**Rattus norvegicus Dohh, Deoxyhypusine hydroxylase**

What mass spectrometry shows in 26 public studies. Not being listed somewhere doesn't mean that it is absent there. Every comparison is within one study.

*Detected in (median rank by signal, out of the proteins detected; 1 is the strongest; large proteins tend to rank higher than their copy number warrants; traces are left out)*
- INS-1 832/13 cells; #1400 of 3200 (1 study)
- cortical neurons; #1900 of 4700 (1 study)
- RCS cells; #1600 of 3400 (1 study)
- primitive heart tube; #2400 of 7100 (1 study)
- astrocytes; #1700 of 3700 (1 study)
- PC12 cells; #1700 of 3700 (2 studies, 1100 to 2400)
- kidney; #2500 of 7600 (2 studies, 2000 to 3100)
- atrial cardiomyocytes; #2100 of 4400 (1 study)
- INS-1 cells; #2300 of 4600 (1 study)
- cardiomyocytes; #1900 of 3000 (1 study)
- spinal cord; #2900 of 7100 (1 study)
- heart primordium; #3000 of 7200 (1 study)
- NR8383 cells; #2100 of 3700 (2 studies, 910 to 3300)
- spermatids; #2300 of 4200 (1 study)
- Sertoli cells; #2600 of 4400 (1 study)
- bone marrow mesenchymal stromal cells; #3600 of 7300 (1 study)
- liver; #2700 of 4100 (5 studies, 1300 to 3800)
- spermatocytes; #2800 of 4300 (1 study)
- hippocampus; #4900 of 8500 (2 studies, 4500 to 5300)
- INS-1E cells; #5800 of 10000 (1 study)

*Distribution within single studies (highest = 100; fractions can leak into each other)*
- fractions of INS-1E cells: cytoplasm 100, whole 21, membranes 1

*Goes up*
- membrane-enriched fraction of rat L6 myoblast cell line differentiated into myotubes | 1 day of differentiation vs undifferentiated myoblasts | 1.3-fold (n=3)
- membrane-enriched fraction of rat L6 myoblast cell line differentiated into myotubes | 3 days of differentiation vs undifferentiated myoblasts | 1.5-fold (n=3)
- membrane-enriched fraction of rat L6 myoblast cell line differentiated into myotubes | 7-day myotubes vs undifferentiated myoblasts | 1.3-fold (n=3)
- lung tissue of rats | 24 h after oleic acid vs before treatment | 1.7-fold (n=3)

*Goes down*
- rat RCS chondrosarcoma cells | Torin1 vs untreated, Fam134a/b/c triple knockout | 1.8-fold (n=4)

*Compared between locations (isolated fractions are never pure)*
- Rattus norvegicus INS-1E cells | cytoplasm vs total lysate | 3.3-fold higher (n=3)
- Rattus norvegicus INS-1E cells | membrane fraction vs total lysate | 15-fold lower (n=3)